**Mus musculus Znf423 (Zinc finger protein 423)**

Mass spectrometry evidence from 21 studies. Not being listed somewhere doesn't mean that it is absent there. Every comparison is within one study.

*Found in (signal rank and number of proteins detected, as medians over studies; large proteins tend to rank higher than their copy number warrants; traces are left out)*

- embryo head — no. 1800 of 7400 (1 study)
- somites — no. 2000 of 7500 (1 study)
- anterior presomitic mesoderm — no. 2100 of 7500 (1 study)
- posterior presomitic mesoderm — no. 2300 of 7400 (1 study)
- embryonic stem cells — no. 3200 of 6400 (5 studies, 2000 to 4700)
- thalamus — no. 5500 of 8800 (1 study)

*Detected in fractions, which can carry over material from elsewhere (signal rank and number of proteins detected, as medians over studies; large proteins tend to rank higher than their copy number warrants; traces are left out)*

- embryonic stem cells, nucleus — no. 890 of 3100 (1 study)
- embryonic stem cells, chromatin — no. 1100 of 4200 (3 studies, 1000 to 2000)

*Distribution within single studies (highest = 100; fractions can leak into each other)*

- fractions of neural stem cells: nucleus 100, cytosol 41, whole 36

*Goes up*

- 24 h of epiblast-like cell induction vs untreated, in mouse embryonic stem cells (E14TG2a) differentiated towards epiblast-like cells: 5.5x (n=4)
- 48 h of epiblast-like cell induction vs untreated, in mouse embryonic stem cells (E14TG2a) differentiated towards epiblast-like cells: 3.3x (n=4)
- 72 h of epiblast-like cell induction vs untreated, in mouse embryonic stem cells (E14TG2a) differentiated towards epiblast-like cells: 2.5x (n=4)

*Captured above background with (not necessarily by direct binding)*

- BirA*-LSD1 pull-down vs BirA*-NLS, retinoic acid for 24 h, in streptavidin pull-downs from mouse embryonic stem cells stably expressing BirA* fusion proteins: 2.3x (n=4)
- wild-type HDAC1-Flag pull-down vs no-rescue control pull-down, in anti-FLAG pull-downs from Hdac1/2 double-knockout mouse embryonic stem cells: quantified only in HDAC1 WT (n=4)
- MBD3-3xFLAG pull-down vs untagged control pull-down, in anti-FLAG pull-downs from nuclear extract of mouse epiblast stem cells: quantified only in MBD3-FLAG (n=3)
- biotin-labelled p300 proximity pull-down vs no-biotin control, in streptavidin pull-downs from mouse gastruloids expressing a p300 proximity-labelling fusion: 4.6x (n=3)

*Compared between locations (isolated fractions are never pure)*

- nucleus vs whole cell input, in mouse neural stem cells: 2.5x higher (n=4)
- nucleus vs cytosol, in mouse neural stem cells: 2.3x higher (n=4)

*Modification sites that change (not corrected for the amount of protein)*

- S1062 phosphorylation (Q80TS5): insulin stimulation vs no insulin, both untreated, in 3T3-L1 adipocytes differentiated in culture from fibroblasts: 2.7x higher (n=4)
- S1062 phosphorylation (Q80TS5): LY2090314 (100 nM, 20 min) vs DMSO, in mouse 3T3-L1 adipocytes differentiated in culture: 2.4x higher (n=4)
- S1062 phosphorylation (Q80TS5): insulin (100 nM, 10 min) vs no insulin, in control cells, in mouse 3T3-L1 adipocytes differentiated in culture: 1.9x higher (n=6)
- S1062 phosphorylation (Q80TS5): chronic insulin vs untreated, both insulin-stimulated, in mouse 3T3-L1 adipocytes differentiated in culture: 2x lower (n=4)
- S1062 phosphorylation (Q80TS5): dexamethasone vs untreated, both insulin-stimulated, in mouse 3T3-L1 adipocytes differentiated in culture: 3.2x lower (n=4); this study has 2 more such comparisons
- S1062 phosphorylation (Q80TS5): 24 h of epiblast-like cell induction vs untreated, in mouse embryonic stem cells (E14TG2a) differentiated towards epiblast-like cells: 14x higher (n=4)
- S1062 phosphorylation (Q80TS5): 72 h of epiblast-like cell induction vs untreated, in mouse embryonic stem cells (E14TG2a) differentiated towards epiblast-like cells: 5x higher (n=4)
- S1168 phosphorylation (Q80TS5): chronic insulin vs untreated, both insulin-stimulated, in mouse 3T3-L1 adipocytes differentiated in culture: 1.8x lower (n=4)
- S55 phosphorylation (Q80TS5): 24 h of epiblast-like cell induction vs untreated, in mouse embryonic stem cells (E14TG2a) differentiated towards epiblast-like cells: 8.9x higher (n=4)
- S55 phosphorylation (Q80TS5): 72 h of epiblast-like cell induction vs untreated, in mouse embryonic stem cells (E14TG2a) differentiated towards epiblast-like cells: 5.8x higher (n=4)
- S58 phosphorylation (Q80TS5): 72 h of epiblast-like cell induction vs untreated, in mouse embryonic stem cells (E14TG2a) differentiated towards epiblast-like cells: 5.8x higher (n=4)
- S612 phosphorylation (Q80TS5): dexamethasone vs untreated, both unstimulated, in mouse 3T3-L1 adipocytes differentiated in culture: 2.4x lower (n=4)
- S612 phosphorylation (Q80TS5): 24 h of epiblast-like cell induction vs untreated, in mouse embryonic stem cells (E14TG2a) differentiated towards epiblast-like cells: 9.5x higher (n=4)
- S612 phosphorylation (Q80TS5): 72 h of epiblast-like cell induction vs untreated, in mouse embryonic stem cells (E14TG2a) differentiated towards epiblast-like cells: 5.9x higher (n=4)
- S616 phosphorylation (Q80TS5): dexamethasone vs untreated, both insulin-stimulated, in mouse 3T3-L1 adipocytes differentiated in culture: 3.8x lower (n=4)
- S616 phosphorylation (Q80TS5): dexamethasone vs untreated, both unstimulated, in mouse 3T3-L1 adipocytes differentiated in culture: 4.6x lower (n=4)
- S616 phosphorylation (Q80TS5): TNF vs untreated, both unstimulated, in mouse 3T3-L1 adipocytes differentiated in culture: 2.2x lower (n=4)
- S616 phosphorylation (Q80TS5): 72 h of epiblast-like cell induction vs untreated, in mouse embryonic stem cells (E14TG2a) differentiated towards epiblast-like cells: quantified only in 72 h (n=4)
- S622 phosphorylation (Q80TS5): dexamethasone vs untreated, both unstimulated, in mouse 3T3-L1 adipocytes differentiated in culture: 3.3x lower (n=4)
- S622 phosphorylation (Q80TS5): 24 h of epiblast-like cell induction vs untreated, in mouse embryonic stem cells (E14TG2a) differentiated towards epiblast-like cells: 10x higher (n=4)
- S622 phosphorylation (Q80TS5): 72 h of epiblast-like cell induction vs untreated, in mouse embryonic stem cells (E14TG2a) differentiated towards epiblast-like cells: 5.7x higher (n=4)
- S622 phosphorylation (Q80TS5): etoposide (0.5 µM, 4 h) vs untreated, in mouse embryonic stem cells grown in SILAC medium: 1.5x lower (n=2)
- T1155 phosphorylation (Q80TS5): dexamethasone vs untreated, both insulin-stimulated, in mouse 3T3-L1 adipocytes differentiated in culture: 4.8x lower (n=4)
- T1155 phosphorylation (Q80TS5): dexamethasone vs untreated, both unstimulated, in mouse 3T3-L1 adipocytes differentiated in culture: 1.8x lower (n=4)
- T1155 phosphorylation (Q80TS5): TNF vs untreated, both unstimulated, in mouse 3T3-L1 adipocytes differentiated in culture: 1.8x lower (n=4)